Arabidopsis thaliana ALY4, THO complex subunit 4D

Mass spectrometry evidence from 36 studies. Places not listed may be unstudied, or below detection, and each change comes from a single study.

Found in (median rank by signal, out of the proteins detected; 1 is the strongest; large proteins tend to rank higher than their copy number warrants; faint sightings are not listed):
- rosette — no. 1400 of 4600 (2 studies, 670 to 2100)
- mature pollen — no. 1200 of 3700 (1 study)
- embryo — no. 910 of 1900 (1 study)
- cell suspension culture — no. 1600 of 4800 (1 study)
- cultured cells — no. 1500 of 3500 (3 studies, 1100 to 1700)
- seed — no. 2400 of 7800 (1 study)
- seedling — no. 2200 of 5200 (10 studies, middle half 1600 to 3000)
- whole plant — no. 2700 of 4600 (5 studies, 1300 to 2900)
- root — no. 3600 of 7600 (3 studies, 2400 to 4800)
- leaf — no. 2900 of 4300 (1 study)

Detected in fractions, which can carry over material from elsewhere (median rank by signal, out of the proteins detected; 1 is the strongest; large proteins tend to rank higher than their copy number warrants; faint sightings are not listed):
- leaf, cell wall — no. 340 of 2300 (1 study)
- root, plasma membrane — no. 890 of 4800 (1 study)
- cell suspension culture, soluble fraction — no. 1800 of 6000 (1 study)

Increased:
- Arabidopsis thaliana suspension cell cultures; phosphate vs phosphite: 1.6x (n=4)
- leaves of 28-day-old Arabidopsis thaliana plants; pNHP1 line vs wild type: 3.4x (n=3)
- leaves of 28-day-old Arabidopsis thaliana plants; pNHP2 line vs wild type: 3.9x (n=3)

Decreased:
- Arabidopsis thaliana plants; carbon starvation vs control with carbon, in atg5 knockout: 1.8x (n=4)
- Arabidopsis thaliana plants; carbon starvation vs control with carbon, in atg8 nine-gene mutant: 2.6x (n=4)

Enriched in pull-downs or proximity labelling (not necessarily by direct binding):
- oligo(dT) RNA interactome capture pull-downs from leaves of mature Arabidopsis thaliana Col-0 plants; UV crosslinked vs non-crosslinked oligo(dT) capture: quantified only in UV crosslinked (n=4)
- streptavidin pull-downs from 10-day-old Arabidopsis thaliana seedlings; ACINUS-TurboID vs TurboID-YFP control: 7x (n=3)
- streptavidin pull-downs from 10-day-old Arabidopsis thaliana seedlings; PININ-TurboID vs TurboID-YFP control: 11x (n=3)
- streptavidin pull-downs from 10-day-old Arabidopsis thaliana seedlings; SR45-TurboID vs TurboID-YFP control: 6.8x (n=3)
- streptavidin pull-downs from biotin-treated rhm1-1 mutant seedlings expressing TurboID-YFP-LTI6b vs streptavidin pull-downs from biotin-treated rhm1-1 mutant seedlings without TurboID construct; TurboID-YFP-LTI6b pull-down vs untagged rhm1-1 background: 4.7x (n=3)
- anti-GFP pull-downs from nucleus-enriched extracts of 10-day-old Arabidopsis thaliana seedlings; ACINUS-VENUS-TurboID pull-down vs YFP-TurboID control pull-down: 2.7x (n=3)
- streptavidin pull-downs from biotin-treated Arabidopsis thaliana seedlings expressing TurboID fusions; RSB-TurboID pull-down vs YFP-TurboID control: 2.3x (n=3)